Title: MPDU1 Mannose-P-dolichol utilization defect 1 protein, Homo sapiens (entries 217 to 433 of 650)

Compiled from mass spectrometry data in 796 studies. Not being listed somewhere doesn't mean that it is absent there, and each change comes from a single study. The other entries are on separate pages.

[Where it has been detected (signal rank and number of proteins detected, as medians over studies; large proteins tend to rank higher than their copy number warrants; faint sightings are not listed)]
• SU.86.86 cells [no. 2400 of 7900 (1 study)]
• glioblastoma primary cells [no. 1500 of 3200 (1 study)]
• mobilized peripheral blood CD34+ cells [no. 2500 of 8300 (1 study)]
• CD34+ bone marrow cells [no. 1700 of 4100 (1 study)]
• RH36 cells [no. 1800 of 4300 (1 study)]
• bile duct [no. 1800 of 4600 (1 study)]
• U2OS cells [no. 2200 of 6400 (11 studies, middle half 1700 to 3000)]
• low-density neutrophils [no. 1600 of 3200 (1 study)]
• pancreas [no. 2200 of 6300 (2 studies, 2000 to 2400)]
• lentoid bodies [no. 2600 of 8700 (1 study)]
• colon [no. 1800 of 4400 (5 studies, 800 to 2800)]
• colon mucosa [no. 1900 of 4600 (2 studies, 1700 to 2100)]
• HEK293T cells [no. 2200 of 6000 (26 studies, middle half 1400 to 2900)]
• iPSC-derived cardiomyocyte differentiation culture [no. 1800 of 4400 (1 study)]
• MDA-MB-435 cells [no. 1300 of 2000 (1 study)]
• Jurkat cells [no. 2200 of 6200 (11 studies, middle half 2000 to 3300)]
• embryonic stem cells [no. 2400 of 7100 (4 studies, 1300 to 6100)]
• lung microvascular endothelial cells [no. 1900 of 4600 (1 study)]
• myospheres [no. 1400 of 2500 (1 study)]
• high-grade glioma [no. 1900 of 4600 (1 study)]
• SW1463 cells [no. 2600 of 8600 (1 study)]
• pancreatic stellate cells [no. 1900 of 4200 (1 study)]
• intracellular in epithelial cells (Pseudomonas aeruginosa with Homo sapiens) [no. 1900 of 4200 (1 study)]
• RCC4 cells [no. 2300 of 6300 (1 study)]
• SET-2 cells [no. 2200 of 5900 (1 study)]
• neuroepithelial stem cells [no. 1600 of 3200 (1 study)]
• pancreatic duct-like organoids [no. 2100 of 5200 (2 studies, 1000 to 3100)]
• temporal cortex [no. 2100 of 5300 (1 study)]
• placental villi [no. 1600 of 3200 (1 study)]
• kidney [no. 1800 of 3900 (3 studies, 1500 to 2300)]
• parietal cortex [no. 1800 of 3700 (1 study)]
• CaOV3 cells [no. 2000 of 5000 (1 study)]
• MRC-5 cells (Homo sapiens with Simian adenovirus Y25 with Severe acute respiratory syndrome coronavirus 2) [no. 2200 of 5900 (1 study)]
• A549 cells (Homo sapiens with Influenza A virus) [no. 2400 of 7100 (4 studies, 2300 to 4100)]
• neural stem cell spheroids [no. 1500 of 2600 (1 study)]
• lymphoma cell lines [no. 2800 of 9100 (1 study)]
• SK-HEP-1 cells [no. 1800 of 3600 (1 study)]
• 22Rv1 cells [no. 2200 of 5600 (6 studies, 850 to 3000)]
• HMy2.C1R cells [no. 2600 of 7700 (1 study)]
• retina [no. 1300 of 2100 (1 study)]
• breast [no. 2500 of 7300 (1 study)]
• medulla oblongata [no. 1600 of 2900 (1 study)]
• hTERT RPE-1 cells [no. 2600 of 7800 (2 studies, 1100 to 4000)]
• H1688 cells [no. 1400 of 2200 (1 study)]
• prostate cancer cells [no. 2500 of 7100 (3 studies, 500 to 3300)]
• MRC-5 cells [no. 2300 of 5900 (1 study)]
• monocyte-derived dendritic cells [no. 1400 of 2100 (1 study)]
• MOLM-13 cells [no. 2600 of 7600 (2 studies, 1400 to 3800)]
• kidney cortex [no. 2000 of 4600 (2 studies, 1800 to 2300)]
• skin [no. 1900 of 4100 (2 studies, 1300 to 2500)]
• glioblastoma cells [no. 2100 of 5000 (4 studies, 1200 to 5500)]
• SK-MEL-2 cells [no. 2700 of 8000 (1 study)]
• myocardium [no. 2300 of 6000 (1 study)]
• vertebra [no. 2300 of 5700 (1 study)]
• mesenchymal stem cells [no. 1800 of 3300 (3 studies, 550 to 5100)]
• bone marrow [no. 1900 of 3800 (2 studies, 940 to 2900)]
• MDA-MB-231 cells [no. 2100 of 4800 (18 studies, middle half 1700 to 2900)]
• enteroids [no. 2500 of 6300 (1 study)]
• brown adipocytes [no. 1700 of 3100 (1 study)]
• dermal lymphatic endothelial cells [no. 2100 of 4600 (1 study)]
• meningioma [no. 1400 of 2100 (1 study)]
• iris [no. 1600 of 2800 (1 study)]
• pancreatic cancer cells [no. 2600 of 7000 (2 studies, 2300 to 3000)]
• sonicate fluid [no. 1600 of 2700 (1 study)]
• carotid atherosclerotic plaque [no. 2100 of 4400 (1 study)]
• frontal cortex [no. 2300 of 5300 (2 studies, 1900 to 2600)]
• SUP-T1 cells [no. 1700 of 3100 (1 study)]
• MO3.13 cells [no. 1800 of 3200 (1 study)]
• cortical neurons [no. 1500 of 2200 (1 study)]
• HBLAK cells [no. 1600 of 2400 (1 study)]
• H1975 cells [no. 1700 of 3000 (1 study)]
• hCMEC/D3 cells [no. 2400 of 5500 (2 studies, 1500 to 3300)]
• VCaP cells [no. 2500 of 6300 (2 studies, 2000 to 3100)]
• colon organoids [no. 1900 of 3300 (1 study)]
• lung [no. 2200 of 4700 (5 studies, 850 to 5300)]
• synovial fibroblasts [no. 2500 of 6000 (1 study)]
• A-498 cells [no. 1800 of 3300 (1 study)]
• iPSC-derived cardiac cells [no. 2700 of 6800 (1 study)]
• OE19 cells [no. 1800 of 3200 (1 study)]
• neutrophils [no. 1800 of 3200 (3 studies, 610 to 1900)]
• NCI-H1650 cells [no. 1900 of 3300 (1 study)]
• THP-1 cells (Homo sapiens with Mycobacterium marinum) [no. 1800 of 3100 (1 study)]
• subcutaneous adipose tissue [no. 2000 of 3900 (2 studies, 1300 to 2800)]
• Calu-3 cells (Homo sapiens with Severe acute respiratory syndrome coronavirus 2) [no. 2500 of 5800 (2 studies, 2200 to 2800)]
• articular chondrocytes [no. 2800 of 7200 (1 study)]
• iPS cells [no. 2200 of 4300 (3 studies, 820 to 2300)]
• WaGa cells (Homo sapiens with Merkel cell polyomavirus) [no. 2100 of 4200 (1 study)]
• hepatocyte spheroids [no. 1900 of 3200 (3 studies, 480 to 1900)]
• SK-BR-3 cells [no. 2200 of 4400 (2 studies, 1800 to 2600)]
• THP-1 cells [no. 2400 of 5400 (8 studies, middle half 2200 to 3000)]
• brain [no. 2300 of 4700 (3 studies, 1200 to 3300)]
• RPTEC/TERT1 cells [no. 2100 of 4000 (1 study)]
• NCI-H838 cells [no. 1900 of 3100 (1 study)]
• foreskin fibroblasts [no. 1800 of 3000 (1 study)]
• differentiated neurons [no. 1900 of 3200 (1 study)]
• SK-N-BE(2) cells (Homo sapiens with Human alphaherpesvirus 3) [no. 2500 of 5600 (1 study)]
• olfactory neuroepithelial cells [no. 1800 of 2900 (1 study)]
• umbilical vein endothelial cells [no. 2600 of 5900 (3 studies, 1800 to 2800)]
• skull [no. 2400 of 5100 (1 study)]
• HSC-6 cells [no. 1900 of 3200 (1 study)]
• BJ-5ta cells [no. 2700 of 6400 (1 study)]
• prostate [no. 1700 of 2500 (1 study)]
• Huh7 xenograft tumor (Homo sapiens with Mus musculus) [no. 2200 of 4400 (1 study)]
• blood [no. 2000 of 3400 (1 study)]
• esophagus [no. 2100 of 3800 (2 studies, 880 to 3400)]
• bone marrow plasma cells [no. 2400 of 4900 (2 studies, 850 to 4000)]
• JHOC-5 cells [no. 2900 of 6900 (2 studies, 2300 to 3400)]
• H4 neuroglioma cells [no. 2000 of 3500 (1 study)]
• colorectal tumor [no. 2700 of 6100 (3 studies, 2600 to 4000)]
• LN-229 cells [no. 1900 of 2900 (1 study)]
• U-87 MG cells [no. 3100 of 7900 (2 studies, 1100 to 5100)]
• ovarian tumor [no. 3000 of 7300 (3 studies, 1400 to 4800)]
• dermal microvascular endothelial cells [no. 2900 of 6700 (2 studies, 2800 to 2900)]
• ECRF24 cells [no. 2000 of 3300 (1 study)]
• UM-UC-3 cells [no. 2300 of 4100 (2 studies, 2100 to 2500)]
• placental villi (Homo sapiens with Zika virus) [no. 2000 of 3200 (1 study)]
• IGROV1 cells [no. 2500 of 5200 (1 study)]
• AML blasts [no. 2700 of 5800 (2 studies, 1500 to 3800)]
• occipital cortex [no. 2200 of 3800 (1 study)]
• ChiPS4 cells [no. 2200 of 3900 (1 study)]
• T cells [no. 2300 of 4400 (5 studies, 1400 to 3500)]
• brain microvascular endothelial cells [no. 2500 of 5100 (4 studies, 1500 to 4800)]
• 2102Ep cells [no. 2000 of 3200 (1 study)]
• 3D bone model [no. 2100 of 3300 (1 study)]
• HFFF2 cells (Homo sapiens with Human betaherpesvirus 5) [no. 3000 of 6800 (1 study)]
• HEK293A cells [no. 2400 of 4400 (1 study)]
• iPSC-derived astrocytes (Homo sapiens with JC polyomavirus) [no. 3100 of 7600 (1 study)]
• cultured cancer cells [no. 3300 of 8300 (1 study)]
• Ewing sarcoma xenograft tumors (Homo sapiens with Mus musculus) [no. 2700 of 5600 (1 study)]
• UPMD2 cells [no. 2100 of 3200 (1 study)]
• cerebellum [no. 2100 of 3400 (2 studies, 1500 to 2700)]
• EA.hy926 cells [no. 3300 of 7900 (2 studies, 2200 to 4400)]
• HEK293T cells (Homo sapiens with Severe acute respiratory syndrome coronavirus 2) [no. 2700 of 5200 (1 study)]
• ACHN cells [no. 2200 of 3400 (1 study)]
• thyroid gland [no. 2300 of 4000 (1 study)]
• hematopoietic stem cells [no. 2200 of 3500 (1 study)]
• liver metastasis [no. 3100 of 7000 (1 study)]
• tumor pericytes [no. 2800 of 5600 (1 study)]
• craniopharyngioma [no. 2200 of 3600 (1 study)]
• stem cell-derived cardiomyocyte aggregates [no. 2400 of 4000 (1 study)]
• acute myeloid leukemia cells [no. 2500 of 4300 (1 study)]
• iPSC-derived cardioids [no. 2600 of 4600 (1 study)]
• MCF7-TR cells [no. 2100 of 3100 (1 study)]
• A549 cells (Homo sapiens with Human adenovirus C serotype 5) [no. 2800 of 5600 (1 study)]
• platelets [no. 2300 of 3500 (3 studies, 1300 to 2300)]
• left ventricle [no. 3000 of 6200 (3 studies, 2900 to 4600)]
• Caki-2 cells [no. 2200 of 3300 (1 study)]
• PEO1 cells [no. 3000 of 6300 (1 study)]
• BT-20 cells [no. 3000 of 6000 (2 studies, 860 to 5100)]
• Tig120 fibroblasts [no. 2300 of 3500 (1 study)]
• heart left ventricle [no. 3200 of 6800 (2 studies, 2300 to 4100)]
• BxPC-3 cells [no. 2200 of 3400 (2 studies, 2200 to 2300)]
• A549 cells (Homo sapiens with Severe acute respiratory syndrome coronavirus 2) [no. 2300 of 3600 (3 studies, 1800 to 4800)]
• SK-OV-3 cells [no. 2700 of 4900 (2 studies, 2600 to 2800)]
• HPAC cells [no. 3100 of 6100 (1 study)]
• aortic valve [no. 2400 of 3800 (1 study)]
• Expi293F cells [no. 2300 of 3400 (1 study)]
• Flp-In T-REx 293 cells [no. 3600 of 8300 (1 study)]
• limbal epithelial stem cells [no. 2500 of 4100 (1 study)]
• femoral artery [no. 2400 of 3600 (1 study)]
• HFFF-TERT fibroblasts (Homo sapiens with human cytomegalovirus) [no. 3000 of 5800 (1 study)]
• H4 cells [no. 2800 of 5100 (1 study)]
• LM3 cells [no. 2900 of 5300 (1 study)]
• OE33 cells [no. 2400 of 3700 (1 study)]
• HPAF-II cells [no. 2300 of 3400 (2 studies, 1300 to 3400)]
• Flp-In 293 cells [no. 3500 of 7700 (1 study)]
• Ramos cells [no. 3300 of 6600 (1 study)]
• KARPAS-45 cells [no. 2300 of 3400 (1 study)]
• peripheral blood leukocytes [no. 2600 of 4100 (1 study)]
• OECM-1 cells [no. 3300 of 6700 (1 study)]
• exocrine pancreas parenchyma [no. 3100 of 5900 (1 study)]
• U251 cells [no. 3000 of 5400 (3 studies, 2500 to 5300)]
• MDA-MB-231-LM2 cells [no. 3000 of 5600 (1 study)]
• cardiac organoids [no. 2600 of 3900 (1 study)]
• SUM159PT cells [no. 3000 of 5600 (4 studies, 1200 to 3600)]
• BeWo b30 cells [no. 2600 of 4000 (1 study)]
• C-28/I2 cells [no. 2500 of 3800 (1 study)]
• organotypic epidermis [no. 3400 of 6700 (1 study)]
• HPNE cells [no. 2900 of 4900 (1 study)]
• temporal lobe [no. 2600 of 3800 (1 study)]
• SK-MEL-239 cells [no. 2800 of 4700 (1 study)]
• urinary bladder [no. 2800 of 4600 (1 study)]
• U937 cells [no. 2800 of 4400 (1 study)]
• PeTa cells [no. 2600 of 3700 (1 study)]
• MOLT-4 cells [no. 3300 of 6100 (1 study)]
• iPSC-derived neuronal cells [no. 3700 of 7600 (1 study)]
• HFFF-TERT fibroblasts (Homo sapiens with Vaccinia virus) [no. 3200 of 5800 (1 study)]
• exocrine pancreas [no. 3500 of 6700 (1 study)]
• OVSAHO cells [no. 3000 of 5000 (1 study)]
• neural stem cells [no. 3900 of 8400 (2 studies, 870 to 7000)]
• cerebral organoids [no. 3700 of 7500 (3 studies, 980 to 4900)]
• endometrium [no. 2700 of 4000 (1 study)]
• tumor-associated macrophages [no. 2900 of 4700 (2 studies, 1300 to 4600)]
• right atrial appendage [no. 2700 of 3900 (1 study)]
• HFFF-TERT fibroblasts [no. 3200 of 5700 (1 study)]
• medulloblastoma [no. 3800 of 7700 (2 studies, 2700 to 4900)]
• HFFF2 cells [no. 3500 of 6700 (1 study)]
• substantia nigra [no. 3100 of 5000 (2 studies, 2600 to 3600)]
• brainstem [no. 2800 of 4000 (1 study)]
• ME-1 cells [no. 3300 of 5800 (1 study)]
• pelvis [no. 3200 of 5400 (1 study)]
• JeKo-1 cells [no. 3300 of 5500 (1 study)]
• iPSC-derived myoblasts [no. 3300 of 5700 (1 study)]
• HFF cells infected with parasites (Toxoplasma gondii with Homo sapiens) [no. 2800 of 4000 (1 study)]
• OCI-AML2 cells [no. 3000 of 4400 (1 study)]
• N/TERT keratinocytes [no. 3100 of 4700 (1 study)]
• Caco-2 cells (Homo sapiens with Severe acute respiratory syndrome coronavirus 2) [no. 3000 of 4500 (1 study)]
• ES-2 cells [no. 3100 of 4800 (1 study)]
• A549-ACE2 cells [no. 3300 of 5400 (2 studies, 2700 to 4000)]
• KYSE-270 cells [no. 4100 of 8300 (1 study)]
• OPM-2 cells [no. 4100 of 8100 (1 study)]
• HCT116 cells [no. 3600 of 6400 (10 studies, middle half 2700 to 4100)]
• THP-1 cells (Homo sapiens with Semliki Forest virus) [no. 3200 of 4900 (1 study)]
• endothelial cells [no. 3000 of 4300 (1 study)]
• NT2-D1 cells [no. 3200 of 4800 (1 study)]
• oral squamous cell carcinoma [no. 3100 of 4600 (1 study)]
• naive T cells [no. 3400 of 5400 (1 study)]